== Taf7l2, Taf7l2, Mus musculus ==

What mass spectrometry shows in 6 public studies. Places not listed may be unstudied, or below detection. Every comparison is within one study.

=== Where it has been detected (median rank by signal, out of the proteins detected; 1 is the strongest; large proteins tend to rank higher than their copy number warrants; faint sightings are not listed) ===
• testis — #3000 of 5900 (3 studies, 2100 to 3000)
• CD8+ T cells — #3700 of 6200 (2 studies, 3000 to 4300)

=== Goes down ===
• TLR9 ligand added vs none, in Rock1 knockout B cells stimulated with anti-IgM and anti-CD40, in splenic CD23+ B cells from mice, purified and stimulated in vitro: 1.3x (n=4)